## Lipids in hepatocyte-conditioned fructose medium after 24 hours on human CaSki cervical cancer cells

Glucose-free DMEM with 10 mM fructose and 10% dialyzed fetal bovine serum was first conditioned by mouse primary hepatocytes. It was then placed on CaSki cells for 24 hours. CaSki is a human cervical cancer line that lacks ketohexokinase-C and uses fructose poorly. The medium was profiled by reversed-phase LC-MS; lysophosphatidylcholines, triglycerides and an acylcarnitine were detected.

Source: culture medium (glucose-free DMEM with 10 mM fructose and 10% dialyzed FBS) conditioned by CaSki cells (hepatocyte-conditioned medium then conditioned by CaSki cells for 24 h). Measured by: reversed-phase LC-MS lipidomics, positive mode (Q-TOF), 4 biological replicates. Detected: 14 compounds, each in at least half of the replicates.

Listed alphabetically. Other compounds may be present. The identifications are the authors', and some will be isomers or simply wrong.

  CAR 14:2
  LPC 18:1
  LPC 18:2
  TG 16:0_16:0_18:1
  TG 16:0_16:1_18:1
  TG 16:0_18:0_18:1
  TG 16:0_18:1_22:0
  TG 18:0_18:1_18:1
  TG 18:1_18:2_22:0
  TG 50:3
  TG 52:2
  TG 52:3
  TG 56:2
  TG 56:8

Triglycerides, two lysophosphatidylcholines (18:1 and 18:2) and an acylcarnitine are detectable. The lipids present are a mixture from the serum, from hepatocyte secretion and from the cancer cells.